== Proteome of Vero E6 monkey kidney cells infected with SARS-CoV-2 (Italy-INMI1 isolate), 4 days post-infection [1-394 of 1577] ==

Vero E6 is a kidney epithelial cell line from the African green monkey (Chlorocebus sabaeus). It lacks a type I interferon response and is widely used to grow SARS-CoV-2. Here the cells were infected with an Italian clinical isolate of the virus at a low multiplicity of infection (0.01) and harvested four days later, when the infection has had several rounds to spread through the culture. Whole-cell lysates were analysed by label-free shotgun proteomics.

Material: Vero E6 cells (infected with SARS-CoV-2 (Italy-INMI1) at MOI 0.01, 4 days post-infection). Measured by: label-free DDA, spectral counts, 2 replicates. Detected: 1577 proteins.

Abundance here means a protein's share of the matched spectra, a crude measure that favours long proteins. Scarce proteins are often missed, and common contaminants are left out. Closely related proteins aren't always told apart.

id,description,abundance (%),detected_in
HSP90AB1,HATPase_c domain-containing protein,3,2/2
HSPA8,Uncharacterized protein,2.3,2/2
VIM,Vimentin,2.1,2/2
TUBA1A,Tubulin alpha chain,1.9,2/2
A0A0D9S9M0,"Actin, cytoplasmic 1",1.9,2/2
MYH9,Uncharacterized protein,1.8,2/2
ENO1,2-phospho-D-glycerate hydro-lyase,1.8,2/2
A0A0D9RDR4,Glyceraldehyde-3-phosphate dehydrogenase,1.6,2/2
HSPD1,60 kDa chaperonin,1.5,2/2
PLEC,Plectin,1.5,2/2
HSPA5,78 kDa glucose-regulated protein,1.4,2/2
H4-16,Histone H4,1.3,2/2
FLNA,Uncharacterized protein,1.3,2/2
H2BC5,Histone H2B,1.2,2/2
A0A0D9RI07,Annexin,1,2/2
ATP5F1B,ATP synthase subunit beta,0.97,2/2
A0A0D9RMR7,Pyruvate kinase,0.86,2/2
TUBB2B,Tubulin beta chain,0.84,2/2
HSPA9,75 kDa glucose-regulated protein,0.83,2/2
A0A0D9SBD1,Pyruvate kinase,0.81,2/2
FASN,3-hydroxyacyl-[acyl-carrier-protein] dehydratase,0.81,2/2
UBA52,60S ribosomal protein L40,0.81,2/2
EEF1A1,Elongation factor 1-alpha,0.8,2/2
P4HB,Protein disulfide-isomerase,0.79,2/2
EEF2,Tr-type G domain-containing protein,0.78,2/2
PRDX1,Peroxiredoxin-1,0.73,2/2
TUBB2A,Tubulin beta chain,0.72,2/2
PDIA4,Protein disulfide-isomerase A4,0.7,2/2
NCL,Nucleolin,0.66,2/2
TUBB,Tubulin beta chain,0.65,2/2
ATP5F1A,ATP synthase subunit alpha,0.63,2/2
PPIA,Peptidyl-prolyl cis-trans isomerase,0.61,2/2
HSP90B1,HATPase_c domain-containing protein,0.58,2/2
CLTC,Clathrin heavy chain,0.57,2/2
ACTA2,Uncharacterized protein,0.54,2/2
PDIA3,Protein disulfide-isomerase,0.49,2/2
ALDOA,Fructose-bisphosphate aldolase,0.49,2/2
FN1,Fibronectin,0.49,2/2
TKT,TRANSKETOLASE_1 domain-containing protein,0.48,2/2
MSN,FERM domain-containing protein,0.47,2/2
ANXA4,Annexin,0.45,2/2
ANXA1,Annexin,0.45,2/2
ACTN4,Uncharacterized protein,0.42,2/2
CCT2,CCT-beta,0.42,2/2
NME2,Nucleoside diphosphate kinase,0.41,2/2
YWHAZ,14_3_3 domain-containing protein,0.4,2/2
A0A0D9SD81,Heat shock protein family A (Hsp70) member 1B,0.4,2/2
ANXA5,Annexin,0.4,2/2
PGK1,Phosphoglycerate kinase,0.4,2/2
TUBB4B,Tubulin beta chain,0.38,2/2
HSP90AA1,HATPase_c domain-containing protein,0.37,2/2
PDIA6,Uncharacterized protein,0.37,2/2
HNRNPK,Heterogeneous nuclear ribonucleoprotein K,0.37,2/2
AHNAK,AHNAK nucleoprotein,0.36,2/2
H3C15,Histone H3,0.36,2/2
MDH2,"Malate dehydrogenase, mitochondrial",0.36,2/2
RPS3,40S ribosomal protein S3,0.36,2/2
A0A0D9QZV2,IF rod domain-containing protein,0.36,2/2
A0A0D9SA58,Phosphoglycerate mutase,0.33,2/2
CALR,Calreticulin,0.33,2/2
LMNA,Uncharacterized protein,0.33,2/2
ALDH1A1,Aldedh domain-containing protein,0.33,2/2
IQGAP1,Uncharacterized protein,0.32,2/2
EZR,Ezrin,0.32,2/2
GSTP1,GST class-pi,0.31,2/2
STAT1,Signal transducer and activator of transcription,0.31,2/2
CALM1,Calmodulin 1,0.28,2/2
CCT8,CCT-theta,0.28,2/2
AKR1B1,Aldo-keto reductase family 1 member B,0.28,2/2
DYNC1H1,Dynein cytoplasmic 1 heavy chain 1,0.27,2/2
ACLY,ATP citrate synthase,0.27,2/2
ACTN1,Uncharacterized protein,0.26,2/2
EEF1G,Elongation factor 1-gamma,0.26,2/2
TPI1,Triosephosphate isomerase,0.25,2/2
A0A0D9RG87,"10 kDa heat shock protein, mitochondrial",0.25,2/2
GPI,Glucose-6-phosphate isomerase,0.25,2/2
NAP1L1,Nucleosome assembly protein 1 like 1,0.24,2/2
CCT5,Uncharacterized protein,0.24,2/2
CCT6A,Chaperonin containing TCP1 subunit 6A,0.23,2/2
PABPC1,Polyadenylate-binding protein,0.21,2/2
NPM1,Nucleophosmin,0.21,2/2
CKAP4,Uncharacterized protein,0.21,2/2
A0A0D9QY94,L-lactate dehydrogenase,0.21,2/2
TPM1,Tropomyosin 1,0.2,2/2
TUFM,Elongation factor Tu,0.2,2/2
TLN1,Uncharacterized protein,0.2,2/2
YWHAE,Tyrosine 3-monooxygenase/tryptophan 5-monooxygenase activation protein epsilon,0.2,2/2
HSPB1,SHSP domain-containing protein,0.2,2/2
CANX,Calnexin,0.19,2/2
SPTAN1,Uncharacterized protein,0.19,2/2
H2AC4,Histone H2A,0.19,2/2
A0A0D9RA19,Aldo_ket_red domain-containing protein,0.19,2/2
VCP,15S Mg(2+)-ATPase p97 subunit,0.19,2/2
PHB2,Prohibitin,0.19,2/2
HNRNPH1,Heterogeneous nuclear ribonucleoprotein H1,0.19,2/2
SFPQ,Uncharacterized protein,0.19,2/2
VCL,Metavinculin,0.19,2/2
HNRNPC,RRM domain-containing protein,0.19,2/2
YWHAG,14_3_3 domain-containing protein,0.18,2/2
A0A0D9RAA2,Aldo_ket_red domain-containing protein,0.18,2/2
CBR1,Carbonyl reductase 1,0.18,2/2
RACK1,WD_REPEATS_REGION domain-containing protein,0.18,2/2
UGDH,UDP-glucose 6-dehydrogenase,0.18,2/2
HNRNPU,Uncharacterized protein,0.18,2/2
HNRNPA1,Helix-destabilizing protein,0.18,2/2
PFN1,Profilin,0.18,2/2
SERPINE1,SERPIN domain-containing protein,0.18,2/2
G6PD,Glucose-6-phosphate 1-dehydrogenase,0.17,2/2
XRCC6,ATP-dependent DNA helicase 2 subunit 1,0.17,2/2
UCHL1,Ubiquitin carboxyl-terminal hydrolase,0.17,2/2
CCT3,T-complex protein 1 subunit gamma,0.17,2/2
DHX9,RNA helicase,0.17,2/2
EIF4A1,RNA helicase,0.17,2/2
MYH10,Uncharacterized protein,0.17,2/2
XRCC5,X-ray repair cross-complementing protein 5,0.16,2/2
H2BU1,Histone H2B,0.16,2/2
GFAP,Glial fibrillary acidic protein,0.16,2/2
A0A0D9SA62,Peptidyl-prolyl cis-trans isomerase,0.16,2/2
TUBB6,Tubulin beta chain,0.16,2/2
HNRNPA2B1,Heterogeneous nuclear ribonucleoproteins A2/B1,0.16,2/2
ITGB1,Integrin beta,0.16,2/2
KPNB1,Importin N-terminal domain-containing protein,0.15,2/2
RPS8,40S ribosomal protein S8,0.15,2/2
TPM3,Tropomyosin 3,0.15,2/2
EIF4A2,RNA helicase,0.15,2/2
SERPINH1,Collagen-binding protein,0.15,2/2
MAP4,Microtubule-associated protein,0.15,2/2
LDHB,L-lactate dehydrogenase,0.15,2/2
EPRS1,Glutamyl-tRNA synthetase,0.15,2/2
A0A0D9RKP7,PPR_long domain-containing protein,0.15,2/2
LMNB2,Uncharacterized protein,0.15,2/2
CCT7,T-complex protein 1 subunit eta,0.15,2/2
RPS27A,40S ribosomal protein S27a,0.14,1/2
TCP1,CCT-alpha,0.14,2/2
PRKDC,DNA-dependent protein kinase catalytic subunit,0.14,2/2
A0A0D9SBN8,40S ribosomal protein S9,0.14,2/2
RPLP0,60S acidic ribosomal protein P0,0.14,2/2
MTHFD1,"C-1-tetrahydrofolate synthase, cytoplasmic",0.13,2/2
H2AC20,Histone H2A,0.13,2/2
A0A0D9RMB4,Large ribosomal subunit protein uL30,0.13,2/2
PRDX6,Peroxiredoxin-6,0.13,2/2
HKDC1,Hexokinase,0.13,2/2
A0A0D9RFF7,40S ribosomal protein S4,0.13,2/2
TUBA1C,Tubulin alpha chain,0.13,2/2
FLNB,Uncharacterized protein,0.13,2/2
NPEPPS,Aminopeptidase,0.13,2/2
UBA1,Ubiquitin-activating enzyme E1,0.13,2/2
MCM7,DNA replication licensing factor MCM7,0.13,2/2
CLIC4,Chloride intracellular channel protein,0.12,2/2
CCT4,T-complex protein 1 subunit delta,0.12,2/2
GANAB,Glucosidase II alpha subunit,0.12,2/2
HNRNPA3,Uncharacterized protein,0.12,2/2
HDLBP,High density lipoprotein binding protein,0.12,2/2
EEF1D,Eukaryotic translation elongation factor 1 delta,0.12,2/2
A0A0D9QYA3,NAC-A/B domain-containing protein,0.12,2/2
CYP3A5,Cytochrome P450 family 3 subfamily A member 5,0.12,2/2
H1-5,H15 domain-containing protein,0.12,2/2
RUVBL2,RuvB-like helicase,0.12,2/2
H2AZ2,Histone H2A,0.12,2/2
SLC25A6,Uncharacterized protein,0.11,2/2
A0A0D9SEF0,Ribosomal_L18e/L15P domain-containing protein,0.11,2/2
RPN1,Dolichyl-diphosphooligosaccharide--protein glycosyltransferase subunit 1,0.11,2/2
DDX5,DEAD box protein 5,0.11,2/2
H2AX,Histone H2A,0.11,2/2
A0A0D9S6R4,Ribosomal_L18_c domain-containing protein,0.11,2/2
H1-4,H15 domain-containing protein,0.11,2/2
WDR1,WD_REPEATS_REGION domain-containing protein,0.11,2/2
SPTBN1,Spectrin beta chain,0.11,2/2
PTBP1,Polypyrimidine tract-binding protein 1,0.11,2/2
ST13,TPR_REGION domain-containing protein,0.11,2/2
PYGL,"Alpha-1,4 glucan phosphorylase",0.1,2/2
A0A0D9SCL5,Histone H2B,0.1,1/2
EIF3A,Eukaryotic translation initiation factor 3 subunit A,0.1,2/2
C1QBP,"Complement component 1 Q subcomponent-binding protein, mitochondrial",0.1,2/2
RPS13,40S ribosomal protein S13,0.1,2/2
GDI2,Rab GDP dissociation inhibitor,0.1,2/2
A0A0D9RYK7,Actin gamma 1,0.099,2/2
RPS19,40S ribosomal protein S19,0.098,2/2
DBN1,ADF-H domain-containing protein,0.097,2/2
RPSA,40S ribosomal protein SA,0.096,2/2
A0A0D9SB72,60S ribosomal protein L12,0.096,2/2
A0A0D9RAG5,Aldo_ket_red domain-containing protein,0.094,2/2
IPO5,Importin N-terminal domain-containing protein,0.092,2/2
PSMD3,PCI domain-containing protein,0.092,2/2
BASP1,Uncharacterized protein,0.092,2/2
HYOU1,Uncharacterized protein,0.091,2/2
ACO2,"Aconitate hydratase, mitochondrial",0.09,2/2
A0A0D9R6H5,40S ribosomal protein S15a,0.09,2/2
PSMA7,Proteasome subunit alpha type,0.09,2/2
PSMD2,26S proteasome non-ATPase regulatory subunit 2,0.089,2/2
RPL15,Ribosomal protein L15,0.089,2/2
DPYSL3,Dihydropyrimidinase like 3,0.089,2/2
RPS3A,40S ribosomal protein S3a,0.088,2/2
RDX,Radixin,0.087,2/2
RPL10A,Ribosomal protein,0.087,2/2
GLUD1,Glutamate dehydrogenase (NAD(P)(+)),0.087,2/2
IARS1,Isoleucyl-tRNA synthetase,0.086,2/2
A0A0D9SDP0,EF-hand domain-containing protein,0.086,2/2
ANXA11,Annexin,0.086,2/2
MCM2,DNA replication licensing factor MCM2,0.086,2/2
NAP1L4,Uncharacterized protein,0.085,2/2
RAN,GTP-binding nuclear protein Ran,0.085,2/2
HNRNPM,Heterogeneous nuclear ribonucleoprotein M,0.085,2/2
SF3B3,Uncharacterized protein,0.085,2/2
EIF5A,eIF-5a domain-containing protein,0.084,2/2
AHCY,AdoHcyase_NAD domain-containing protein,0.084,2/2
A0A0D9S5M6,DZF domain-containing protein,0.084,2/2
PRDX3,Thioredoxin domain-containing protein,0.081,2/2
PPA1,Inorganic diphosphatase,0.081,2/2
CS,Citrate synthase,0.08,2/2
SYNCRIP,Uncharacterized protein,0.079,2/2
PCBP1,Uncharacterized protein,0.079,2/2
RUVBL1,RuvB-like helicase,0.079,2/2
S100A6,Protein S100,0.078,2/2
PSME2,Proteasome activator subunit 2,0.078,2/2
RPL11,60S ribosomal protein L11,0.078,2/2
A0A0D9SDY5,Large ribosomal subunit protein eL22,0.077,2/2
RPS16,Uncharacterized protein,0.076,2/2
DDOST,Dolichyl-diphosphooligosaccharide--protein glycosyltransferase 48 kDa subunit,0.076,2/2
DDB1,DNA damage-binding protein 1,0.076,2/2
A0A0D9RXA3,60S ribosomal protein L7a,0.076,2/2
A0A0D9S3H8,Heterogeneous nuclear ribonucleoprotein A/B,0.075,2/2
TRAP1,Uncharacterized protein,0.075,2/2
NQO1,NAD(P)H quinone dehydrogenase 1,0.075,2/2
MIF,Uncharacterized protein,0.075,2/2
SSB,Small RNA binding exonuclease protection factor La,0.074,2/2
RPL14,60S ribosomal protein L14,0.074,2/2
A0A0D9SAF6,"Cofilin, non-muscle isoform",0.072,2/2
VDAC1,Voltage-dependent anion-selective channel protein 1,0.072,2/2
TALDO1,Transaldolase,0.072,2/2
HSPH1,Heat shock 110 kDa protein,0.071,2/2
MCM3,DNA helicase,0.071,2/2
RPS20,40S ribosomal protein S20,0.07,2/2
RPL30,60S ribosomal protein L30,0.07,2/2
PHGDH,D-3-phosphoglycerate dehydrogenase,0.069,2/2
SNRNP200,Uncharacterized protein,0.069,2/2
FH,"Fumarate hydratase, mitochondrial",0.068,2/2
RPN2,Dolichyl-diphosphooligosaccharide--protein glycosyltransferase subunit 2,0.068,2/2
EFHD2,Uncharacterized protein,0.068,2/2
CAD,Aspartate carbamoyltransferase,0.068,2/2
EFTUD2,116 kDa U5 small nuclear ribonucleoprotein component,0.068,2/2
VARS1,Valyl-tRNA synthetase,0.068,2/2
WARS1,"Tryptophan--tRNA ligase, cytoplasmic",0.067,2/2
DDX39B,RNA helicase,0.067,2/2
PCNA,Proliferating cell nuclear antigen,0.067,2/2
PFKP,ATP-dependent 6-phosphofructokinase,0.067,2/2
MCM6,DNA helicase,0.067,2/2
CSE1L,Chromosome segregation 1-like protein,0.067,2/2
HSPA4,Heat shock 70 kDa protein 4,0.066,2/2
A0A0D9S9R0,Prohibitin,0.066,2/2
LARS1,Leucyl-tRNA synthetase,0.066,2/2
CBX3,Chromobox 3,0.066,2/2
TRIM28,Uncharacterized protein,0.065,2/2
A0A0D9SDH4,60S ribosomal protein L6,0.064,2/2
MRPL12,Uncharacterized protein,0.064,2/2
VGF,Uncharacterized protein,0.064,2/2
A0A0D9SBE5,Large ribosomal subunit protein uL3,0.064,2/2
MYL12A,Uncharacterized protein,0.063,2/2
A0A0D9S405,Prohibitin,0.063,2/2
CAND1,TIP120 domain-containing protein,0.062,2/2
DARS1,"Aspartate--tRNA ligase, cytoplasmic",0.062,2/2
PSAT1,Phosphoserine aminotransferase,0.062,2/2
PDCD6IP,BRO1 domain-containing protein,0.061,2/2
FUBP1,Uncharacterized protein,0.061,2/2
UQCRC1,Ubiquinol-cytochrome c reductase core protein 1,0.06,2/2
MCM4,DNA helicase,0.06,2/2
MAP1B,Uncharacterized protein,0.06,2/2
DHX15,RNA helicase,0.06,2/2
PSMA2,Proteasome subunit alpha type,0.06,2/2
A0A0D9SDT2,ATP synthase peripheral stalk subunit OSCP,0.06,2/2
GART,Trifunctional purine biosynthetic protein adenosine-3,0.06,2/2
KTN1,Rib_recp_KP_reg domain-containing protein,0.06,2/2
H2AC21,Histone H2A,0.059,2/2
RPS2,40S ribosomal protein S2,0.059,2/2
PSMA6,Proteasome subunit alpha type,0.059,2/2
RPS14,Uncharacterized protein,0.058,2/2
PSMC2,26S proteasome AAA-ATPase subunit RPT1,0.058,2/2
FKBP10,Peptidylprolyl isomerase,0.058,2/2
A0A0D9S9D4,40S ribosomal protein S2,0.058,2/2
PSME1,Proteasome activator subunit 1,0.058,2/2
AKAP12,Uncharacterized protein,0.058,2/2
RPL8,60S ribosomal protein L8,0.058,2/2
A0A0D9SBL0,60S ribosomal protein L6,0.058,2/2
RPS7,40S ribosomal protein S7,0.058,2/2
AARS,Alanine--tRNA ligase,0.058,2/2
LONP1,"Lon protease homolog, mitochondrial",0.058,2/2
COPA,Coatomer subunit alpha,0.058,2/2
QARS1,Glutaminyl-tRNA synthetase,0.057,2/2
TBCD,Tubulin-specific chaperone D,0.057,2/2
GCN1,TOG domain-containing protein,0.057,2/2
RPS5,Ribosomal_S7 domain-containing protein,0.057,2/2
TAGLN2,Transgelin,0.057,2/2
HSPG2,Uncharacterized protein,0.057,2/2
H1-2,H15 domain-containing protein,0.057,2/2
H2AC16,Histone H2A,0.057,2/2
PPP2R1A,Uncharacterized protein,0.057,2/2
RAB5C,Uncharacterized protein,0.056,2/2
HNRNPD,Uncharacterized protein,0.056,2/2
KHSRP,Uncharacterized protein,0.056,2/2
A0A0D9QYW2,Proliferation-associated 2G4,0.056,2/2
SLC25A3,Uncharacterized protein,0.056,2/2
NASP,Nuclear autoantigenic sperm protein,0.055,2/2
CTPS1,CTP synthase,0.055,2/2
CDC37,Hsp90 chaperone protein kinase-targeting subunit,0.055,2/2
SLC3A2,Solute carrier family 3 member 2,0.055,2/2
IMMT,MICOS complex subunit MIC60,0.055,2/2
PSMD11,PCI domain-containing protein,0.055,2/2
FKBP4,Peptidylprolyl isomerase,0.055,2/2
AKR1C3,Aldo-keto reductase family 1 member C3,0.054,2/2
H2BC18,Histone H2B,0.054,2/2
NUMA1,Uncharacterized protein,0.054,2/2
GDI1,Rab GDP dissociation inhibitor,0.054,2/2
PRKCSH,Glucosidase 2 subunit beta,0.054,2/2
LUC7L2,Uncharacterized protein,0.053,2/2
DDX3Y,RNA helicase,0.053,2/2
GSN,Actin-depolymerizing factor,0.053,2/2
AKR1A1,Aldo_ket_red domain-containing protein,0.053,2/2
MCM5,DNA helicase,0.052,2/2
CLTCL1,Clathrin heavy chain,0.052,2/2
A0A0D9SB94,High mobility group protein 1,0.052,2/2
DLST,"Dihydrolipoyllysine-residue succinyltransferase component of 2-oxoglutarate dehydrogenase complex, mitochondrial",0.052,2/2
LMNB1,Uncharacterized protein,0.052,2/2
TPR,Nucleoprotein TPR,0.052,2/2
ITGA3,Integrin_alpha2 domain-containing protein,0.051,2/2
SLC25A5,Uncharacterized protein,0.051,2/2
RNF213,RING-type domain-containing protein,0.051,2/2
A0A0D9R5V2,RNA helicase,0.051,2/2
GFPT1,Glutamine--fructose-6-phosphate transaminase (isomerizing),0.051,2/2
UQCRC2,Uncharacterized protein,0.05,2/2
PSMB4,Proteasome subunit beta,0.05,2/2
LASP1,LIM and SH3 domain protein 1,0.05,2/2
SEPTIN2,Septin-2,0.05,2/2
COPG1,Coatomer subunit gamma,0.049,2/2
PSMD12,PCI domain-containing protein,0.049,2/2
PRKAR1A,Uncharacterized protein,0.049,2/2
MYL6B,Myosin light chain 6B,0.049,2/2
PSMA5,Proteasome subunit alpha type,0.048,2/2
RAB11B,Uncharacterized protein,0.048,2/2
SSBP1,"Single-stranded DNA-binding protein, mitochondrial",0.048,2/2
COPB1,Coatomer subunit beta,0.048,2/2
RPLP2,60S acidic ribosomal protein P2,0.048,2/2
STMN1,Stathmin,0.048,2/2
ETFA,Electron transfer flavoprotein subunit alpha,0.048,2/2
A0A0D9RWJ3,60S ribosomal protein L9,0.048,2/2
PSMC5,AAA domain-containing protein,0.048,2/2
ILF3,Uncharacterized protein,0.047,2/2
NONO,Non-POU domain containing octamer binding,0.047,2/2
CAPN2,Calcium-activated neutral proteinase 2,0.047,2/2
FUS,Uncharacterized protein,0.047,2/2
CAP1,Adenylyl cyclase-associated protein,0.047,2/2
SF3A1,Uncharacterized protein,0.046,2/2
TGM2,TGc domain-containing protein,0.046,2/2
A0A0D9RVJ2,ACB domain-containing protein,0.046,2/2
PSMC6,AAA domain-containing protein,0.046,2/2
LAP3,Cysteinylglycine-S-conjugate dipeptidase,0.046,2/2
A0A0D9SE18,Large ribosomal subunit protein uL3,0.046,2/2
SAE1,SUMO1 activating enzyme subunit 1,0.045,2/2
EIF2S1,Eukaryotic translation initiation factor 2 subunit 1,0.045,2/2
MDH1,Malate dehydrogenase,0.045,2/2
ATP6V1A,H(+)-transporting two-sector ATPase,0.045,2/2
IMPDH,Inosine-5'-monophosphate dehydrogenase,0.045,2/2
RPL18A,60S ribosomal protein L18a,0.045,2/2
GOT2,Aspartate aminotransferase,0.044,2/2
TFRC,Transferrin receptor protein 1,0.044,2/2
A0A0D9SCT7,ATP synthase subunit,0.044,2/2
H2BC17,Histone H2B,0.044,2/2
A0A0D9RGK7,Profilin,0.044,2/2
PGM2,Phosphoglucomutase 2,0.044,2/2
PSMC4,26S proteasome AAA-ATPase subunit RPT3,0.044,2/2
COPB2,COPI coat complex subunit beta 2,0.044,2/2
RANBP1,RanBD1 domain-containing protein,0.044,2/2
IGF2BP2,Uncharacterized protein,0.044,2/2
HNRNPR,Heterogeneous nuclear ribonucleoprotein R,0.043,2/2
CDC42,Cell division control protein 42 homolog,0.043,2/2
A0A0D9S3Y0,Methyltransf_25 domain-containing protein,0.043,2/2
ACACA,Acetyl-CoA carboxylase 1,0.043,2/2
ARF4,Uncharacterized protein,0.042,2/2
YBX1,Y-box binding protein 1,0.042,2/2
RPL26,KOW domain-containing protein,0.042,2/2
A0A0D9SCE0,60S ribosomal protein L21,0.041,2/2
PRPF8,MPN domain-containing protein,0.041,2/2
HADHA,Enoyl-CoA hydratase,0.041,2/2
PSMB5,Proteasome subunit beta,0.041,2/2
USP14,Ubiquitin carboxyl-terminal hydrolase,0.041,2/2
HSD17B10,Uncharacterized protein,0.04,2/2
LMAN1,L-type lectin-like domain-containing protein,0.04,2/2
TPM2,Uncharacterized protein,0.04,2/2
ARF5,ADP ribosylation factor 5,0.04,2/2
SND1,Staphylococcal nuclease domain-containing protein,0.04,2/2
AIFM1,Uncharacterized protein,0.039,2/2
CBX1,Chromobox 1,0.039,2/2
RARS1,"Arginine--tRNA ligase, cytoplasmic",0.039,2/2
A0A0D9SB62,40S ribosomal protein S25,0.039,2/2
LETM1,Leucine zipper-EF-hand-containing transmembrane protein 1,0.039,2/2

Heat shock chaperones (HSP90AB1, HSPA8, HSPD1, HSPA5), cytoskeletal proteins (vimentin, actin, tubulins, plectin, filamin) and glycolytic enzymes (enolase, GAPDH, pyruvate kinase) lead the list, as expected for a cultured cell line. Several ER folding proteins (P4HB, PDIA3, PDIA4, HSP90B1) also rank high. Only host proteins appear in this list, so it describes the monkey cells and not the viral proteome.